## LARP1, La-related protein 1 in Homo sapiens [Q6PKG0] (entries 1 to 240 of 1201)

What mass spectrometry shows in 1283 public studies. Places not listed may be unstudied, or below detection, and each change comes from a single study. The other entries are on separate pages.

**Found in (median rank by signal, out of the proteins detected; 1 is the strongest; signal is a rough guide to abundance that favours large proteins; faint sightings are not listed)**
- D283 Med cells	#140 of 9600 (1 study)
- head and neck squamous cell carcinoma tumor	#200 of 9200 (1 study)
- KBM-7 cells	#200 of 7500 (1 study)
- T2 cells	#180 of 4700 (1 study)
- osteosarcoma cells	#230 of 7100 (1 study)
- K029A cells	#240 of 6600 (1 study)
- GSC456 glioblastoma stem cells	#250 of 7000 (1 study)
- iPSC-derived neuronal cells	#260 of 7600 (1 study)
- NCI-H929 cells	#290 of 8500 (1 study)
- MCF7 and T47D cells	#290 of 7400 (1 study)
- KM12L4a cells	#250 of 5600 (1 study)
- SNU-423 cells	#280 of 6600 (1 study)
- MEL202 R625G-DEG cells	#310 of 7900 (1 study)
- RC-K8 cells	#310 of 7800 (1 study)
- patient-derived tumoroids	#300 of 6600 (1 study)
- iPSC-derived retinal pigment epithelium	#320 of 7600 (1 study)
- OCI-Ly1 cells	#340 of 7900 (1 study)
- fibroblasts (Homo sapiens with Murine respirovirus)	#330 of 7300 (1 study)
- giant cell tumor of bone cells	#330 of 7000 (1 study)
- THP-1 macrophages (Homo sapiens with Vaccinia virus)	#340 of 7200 (1 study)
- middle temporal gyrus	#230 of 3200 (1 study)
- sensorimotor cortex	#240 of 3200 (1 study)
- 1BR3-hTERT cells	#400 of 7400 (1 study)
- adipose-derived stem cells	#260 of 3100 (1 study)
- LNCaP AI cells	#390 of 6700 (1 study)
- LS1034 cells	#430 of 7900 (1 study)
- cancer cell lines	#410 of 6900 (2 studies, 400 to 420)
- cultured breast cell line	#410 of 6900 (1 study)
- urothelial cells	#440 of 7500 (1 study)
- osteoblasts	#430 of 7100 (1 study)
- UT-7 cells	#400 of 5900 (1 study)
- SK-HEP-1 cells	#310 of 3600 (1 study)
- GP2d cells	#410 of 6200 (1 study)
- Hep3B2.1-7 cells	#420 of 6600 (1 study)
- NALM-6 cells	#480 of 8100 (1 study)
- urothelial cells (Homo sapiens with BK polyomavirus)	#470 of 7500 (1 study)
- tumor	#430 of 6200 (1 study)
- UM-UC-3 cells	#350 of 4100 (2 studies, 310 to 380)
- Huh7 cells (Homo sapiens with MERS coronavirus)	#450 of 6900 (1 study)
- PLB-985 cells	#420 of 5900 (1 study)
- BT-549 cells	#420 of 5900 (4 studies, 180 to 720)
- SK-BR-3 cells	#410 of 5600 (3 studies, 250 to 960)
- HFFF-TERT fibroblasts (Homo sapiens with Human betaherpesvirus 5)	#460 of 7000 (2 studies, 310 to 620)
- lymphoma cell lines	#530 of 9100 (1 study)
- LM2 cells	#480 of 7400 (1 study)
- NCI-H1568 cells	#480 of 7200 (1 study)
- Huh7 cells (Homo sapiens with SARS coronavirus)	#460 of 6500 (1 study)
- Patu-T cells	#300 of 2800 (1 study)
- pericytes (Homo sapiens with Severe acute respiratory syndrome coronavirus 2)	#470 of 6500 (1 study)
- LM3 cells	#420 of 5300 (1 study)
- pericytes (Homo sapiens with Human immunodeficiency virus 1 with Severe acute respiratory syndrome coronavirus 2)	#470 of 6500 (1 study)
- RERF-LC-KJ cells	#330 of 3300 (1 study)
- naive pluripotent stem cells	#390 of 4300 (1 study)
- MDA-MB-231-LM2 cells	#440 of 5600 (1 study)
- cytotrophoblast progenitor cells	#320 of 2900 (1 study)
- fibroblasts (Homo sapiens with Human betaherpesvirus 5)	#500 of 6900 (1 study)
- NB1 cells	#560 of 8300 (2 studies, 200 to 920)
- mesangial cells	#510 of 6800 (1 study)
- mammary epithelial and breast cancer cell lines	#400 of 4300 (1 study)
- kidney tubular epithelial cells	#590 of 9200 (1 study)
- JJN-3 cells	#580 of 8400 (1 study)
- iPSC-derived neural cells	#580 of 8300 (1 study)
- SNU-C5 cells (Homo sapiens with Escherichia coli)	#610 of 9100 (1 study)
- A549 cells (Homo sapiens with Human adenovirus C serotype 5)	#480 of 5600 (1 study)
- OKF6/TERT1 cells	#420 of 4100 (1 study)
- SKM-1 cells	#510 of 6000 (1 study)
- SNU-C5 cells	#600 of 8000 (1 study)
- A-498 cells	#580 of 7400 (1 study)
- ovarian clear cell carcinoma cells	#530 of 6100 (1 study)
- fibroblasts (Homo sapiens with human cytomegalovirus)	#550 of 6600 (1 study)
- bone marrow mesenchymal stem cells	#510 of 5500 (2 studies, 230 to 790)
- Flp-In T-REx 293 cells	#630 of 8300 (1 study)
- PSN1 cells	#650 of 8900 (1 study)
- renal proximal tubular epithelial cells (Homo sapiens with BK polyomavirus)	#600 of 7500 (1 study)
- CHME3 cells	#430 of 3800 (1 study)
- pancreatic neuroendocrine neoplasm	#580 of 7000 (1 study)
- HaCaT cells (Homo sapiens with Human alphaherpesvirus 1)	#530 of 5800 (1 study)
- renal proximal tubular epithelial cells	#610 of 7500 (1 study)
- MDA-MB-468 cells	#550 of 6200 (4 studies, 390 to 1000)
- SCC13 cells	#460 of 4400 (1 study)
- TT cells	#630 of 8100 (1 study)
- pleura	#530 of 5500 (1 study)
- Ewing sarcoma cells	#610 of 7300 (1 study)
- SD-1 cells	#540 of 5700 (1 study)
- 1321N1 cells	#750 of 11000 (1 study)
- A549 cells (Homo sapiens with Simian adenovirus Y25 with Severe acute respiratory syndrome coronavirus 2)	#580 of 6400 (1 study)
- HCCLM3 cells	#560 of 5800 (1 study)
- femoral artery	#440 of 3600 (1 study)
- HEL92.1.7 cells	#560 of 5800 (1 study)
- stem cell-derived cerebral organoids	#550 of 5600 (1 study)
- SUM159PT cells	#550 of 5600 (6 studies, 250 to 1200)
- GAMG cells	#630 of 7000 (2 studies)
- embryonic stem cells	#640 of 7100 (6 studies, 230 to 1600)
- Ewing sarcoma xenograft tumors (Homo sapiens with Mus musculus)	#570 of 5600 (1 study)
- A549 cells (Homo sapiens with Influenza A virus)	#640 of 7100 (4 studies, 520 to 1200)
- luminal progenitor cells	#590 of 5800 (1 study)
- 293T cells (Homo sapiens with Severe acute respiratory syndrome coronavirus 2)	#680 of 7600 (1 study)
- SIG-M5 cells	#590 of 5800 (1 study)
- Huh7 cells (Homo sapiens with Severe acute respiratory syndrome coronavirus 2)	#600 of 5900 (2 studies, 310 to 890)
- A1847 cells	#520 of 4400 (1 study)
- HEK293T cells (Homo sapiens with Human immunodeficiency virus 1)	#220 of 800 (1 study)
- ME-1 cells	#600 of 5800 (1 study)
- pericytes	#640 of 6500 (1 study)
- Panc 10.05 cells	#590 of 5500 (1 study)
- low-grade serous ovarian carcinoma cell lines	#600 of 5500 (1 study)
- A549 cells (Homo sapiens with Influenza B virus)	#590 of 5300 (1 study)
- high-grade glioma	#550 of 4600 (1 study)
- SW1463 cells	#760 of 8600 (1 study)
- OVCAR-8 cells	#640 of 6000 (3 studies, 300 to 1000)
- HEK293T cells (Homo sapiens with Human immunodeficiency virus 2)	#240 of 820 (1 study)
- dermal microvascular endothelial cells	#680 of 6700 (2 studies, 560 to 800)
- A549-hACE2 cells (Homo sapiens with Severe acute respiratory syndrome coronavirus 2)	#680 of 6700 (1 study)
- lymphoblastoid cells	#500 of 3600 (2 studies, 320 to 680)
- HEK293 Flp-In cells	#760 of 8400 (1 study)
- MCF10A cells	#490 of 3400 (11 studies, middle half 400 to 680)
- A549-hACE2 cells	#690 of 6700 (1 study)
- cholangiocytes	#730 of 7500 (1 study)
- OVSAHO cells	#600 of 5000 (1 study)
- A549-ACE2 cells (Homo sapiens with Severe acute respiratory syndrome coronavirus 2)	#640 of 5700 (3 studies, 490 to 1500)
- VCaP cells	#670 of 6300 (2 studies, 570 to 780)
- HFFF-TERT fibroblasts	#710 of 6900 (2 studies, 570 to 840)
- KM12 cells	#630 of 5500 (2 studies, 510 to 750)
- induced pluripotent stem cells	#710 of 7000 (20 studies, middle half 550 to 820)
- testis	#640 of 5700 (1 study)
- LS180 cells	#900 of 11000 (1 study)
- MOLT-4 cells	#640 of 5600 (2 studies, 400 to 880)
- A2780 cells	#740 of 7300 (3 studies, 690 to 1300)
- RKO cells	#650 of 5600 (8 studies, middle half 510 to 700)
- A549-ACE2 cells	#650 of 5700 (3 studies, 540 to 1500)
- ES-2 cells	#600 of 4800 (1 study)
- HFFF-TERT fibroblasts (Homo sapiens with Vaccinia virus)	#720 of 6900 (2 studies, 600 to 850)
- THP-1 cells (Homo sapiens with Semliki Forest virus)	#610 of 4900 (1 study)
- tumor pericytes	#650 of 5600 (1 study)
- LNCaP cells	#620 of 5000 (8 studies, middle half 510 to 680)
- OCI-AML5 cells	#680 of 5900 (1 study)
- SW480 and SW620 cells	#530 of 3700 (1 study)
- HFFF2 cells (Homo sapiens with Human betaherpesvirus 5)	#730 of 6800 (1 study)
- HAP1 cells	#750 of 7100 (11 studies, middle half 350 to 800)
- prostate cancer cells	#750 of 7100 (3 studies, 500 to 1700)
- glioma stem cells	#750 of 7000 (3 studies, 730 to 1500)
- LP-1 cells	#810 of 8100 (1 study)
- RS4;11 cells	#690 of 5800 (1 study)
- PL-21 cells	#680 of 5700 (1 study)
- H1299 cells	#770 of 7300 (3 studies, 620 to 1000)
- NCI-H660 cells	#880 of 9500 (1 study)
- EOL-1 cells	#700 of 5900 (1 study)
- K562 cells	#710 of 5900 (23 studies, middle half 450 to 1000)
- Jurkat cells	#710 of 5900 (18 studies, middle half 540 to 920)
- SCC61 cells	#530 of 3300 (1 study)
- Caco-2 cells (Homo sapiens with Severe acute respiratory syndrome coronavirus 2)	#660 of 5100 (4 studies, 480 to 820)
- embryoid bodies	#800 of 7200 (1 study)
- MFM223 and MDA-MB-231 cells	#780 of 6900 (1 study)
- bladder cancer cell lines	#660 of 4900 (1 study)
- bone marrow plasma cells	#670 of 4900 (2 studies, 470 to 860)
- SK-MEL-28 cells	#790 of 7000 (2 studies, 570 to 1000)
- JHOC-5 cells	#790 of 6900 (2 studies, 710 to 870)
- HLE-B3 cells	#650 of 4600 (1 study)
- A375 cells	#720 of 5800 (15 studies, middle half 600 to 900)
- cultured cancer cells	#880 of 8300 (1 study)
- OPM-2 cells	#870 of 8100 (1 study)
- Flp-In 293 cells	#840 of 7700 (1 study)
- urothelial tumoroids	#600 of 3800 (1 study)
- WM239A cells	#820 of 7200 (1 study)
- HFFF2 cells	#790 of 6700 (1 study)
- SK-N-BE(2) cells (Homo sapiens with Human alphaherpesvirus 3)	#730 of 5600 (1 study)
- U1 cells (Homo sapiens with Human immunodeficiency virus 1)	#780 of 6400 (1 study)
- endothelial cells	#640 of 4300 (1 study)
- SKOV3-IP1 cells	#780 of 6300 (1 study)
- TEX cells	#800 of 6800 (1 study)
- OECM-1 cells	#800 of 6700 (1 study)
- U2OS cells	#730 of 5400 (17 studies, middle half 620 to 1200)
- SiHa cells (Homo sapiens with Human papillomavirus type 16)	#620 of 3900 (1 study)
- HBEC3-KT cells	#680 of 4600 (1 study)
- SQ20B cells	#560 of 3200 (1 study)
- TIG-3 cells	#820 of 6700 (1 study)
- JSQ-3 cells	#580 of 3300 (1 study)
- retinal pigment epithelium	#860 of 7100 (1 study)
- A549 cells	#810 of 6200 (30 studies, middle half 600 to 1100)
- AC16 cells (Homo sapiens with Severe acute respiratory syndrome coronavirus 2)	#680 of 4400 (1 study)
- SUIT-2.028 cells	#430 of 1700 (1 study)
- H460 cells	#710 of 4800 (2 studies, 620 to 800)
- breast cell lines	#500 of 2300 (1 study)
- HEK293T cells	#730 of 4900 (49 studies, middle half 470 to 1000)
- bone marrow reticulocytes	#430 of 1700 (1 study)
- SW1990 cells	#870 of 7000 (1 study)
- T-REx-293 cells	#880 of 7100 (2 studies, 700 to 1100)
- colorectal cancer organoids	#840 of 6300 (2 studies, 280 to 1400)
- induced neurons	#810 of 5900 (5 studies, 140 to 960)
- ML-2 cells	#810 of 5800 (1 study)
- placenta barrier model	#890 of 7000 (1 study)
- MIA PaCa-2 cells	#770 of 5200 (11 studies, middle half 550 to 1000)
- BJ-5ta cells	#850 of 6400 (1 study)
- HK-2 cells (Homo sapiens with Severe acute respiratory syndrome coronavirus 2)	#700 of 4300 (1 study)
- trophectoderm-like cells	#990 of 8600 (1 study)
- COR-L24 cells	#990 of 8500 (1 study)
- gastric cancer cell lines	#930 of 7500 (1 study)
- SK-N-BE(2) cells	#880 of 6600 (2 studies, 620 to 1100)
- dermal lymphatic endothelial cells	#740 of 4600 (1 study)
- SNU-387 cells	#860 of 6300 (2 studies, 50 to 1700)
- exocrine pancreas	#830 of 5800 (2 studies, 790 to 870)
- MD55A3 cells	#960 of 7700 (1 study)
- IGROV1 cells	#790 of 5200 (1 study)
- iPS cells	#640 of 3400 (5 studies, 560 to 840)
- Mono-Mac-6 cells	#850 of 6000 (1 study)
- KCNR cells	#1000 of 8700 (1 study)
- Huh1 cells	#850 of 5900 (2 studies, 350 to 1400)
- Caco-2 cells	#750 of 4500 (7 studies, 550 to 2200)
- Hs 578T cells	#840 of 5600 (2 studies, 670 to 1000)
- MM6 cells	#860 of 5900 (1 study)
- T-ALL cells	#780 of 4800 (2 studies, 710 to 840)
- CHP-212 cells	#490 of 1900 (1 study)
- iPSC-derived cardiomyocyte differentiation culture	#750 of 4400 (1 study)
- SK-MEL-2 cells	#920 of 6600 (1 study)
- LUHMES cells	#780 of 4700 (2 studies, 670 to 890)
- A431/CCKBR cells	#670 of 3500 (1 study)
- NB4 cells	#800 of 4900 (2 studies, 780 to 810)
- Kasumi-1 cells	#770 of 4500 (3 studies, 500 to 2700)
- SK-N-SH cells (Homo sapiens with Severe acute respiratory syndrome coronavirus 2)	#780 of 4600 (1 study)
- MOLM-13 cells	#800 of 4800 (4 studies, 720 to 1500)
- HEK293T cells (Homo sapiens with Severe acute respiratory syndrome coronavirus 2)	#840 of 5200 (1 study)
- iPSC-derived astrocytes (Homo sapiens with JC polyomavirus)	#1000 of 7600 (1 study)
- NT2 cells	#900 of 6100 (2 studies, 880 to 930)
- Ramos cells	#780 of 4500 (5 studies, 550 to 1000)
- HaCaT cells	#810 of 4900 (6 studies, 480 to 1700)
- HL-60 cells	#790 of 4600 (6 studies, 280 to 960)
- HEK293 cells	#860 of 5500 (52 studies, middle half 670 to 1200)
- H9 embryonic stem cells	#790 of 4600 (1 study)
- HT-29 cells	#990 of 7100 (6 studies, 210 to 1200)
- iPSC-derived myoblasts	#880 of 5700 (1 study)
- 293T cells	#860 of 5400 (2 studies, 690 to 1000)
- HUVEC-CS cells	#900 of 5900 (1 study)
- prefrontal cortex	#830 of 5000 (2 studies, 720 to 940)
- LPS141 cells	#960 of 6600 (1 study)
- RPMI-8226 cells	#920 of 6200 (2 studies, 860 to 980)
- UPMD2 cells	#660 of 3200 (1 study)
- H441 cells	#1000 of 7600 (3 studies, 760 to 1100)
- SET-2 cells	#910 of 5900 (1 study)
- U251 cells	#880 of 5400 (3 studies, 720 to 1600)
- ChiPS4 cells	#740 of 3900 (1 study)
- neural stem cells	#1100 of 8400 (2 studies, 890 to 1300)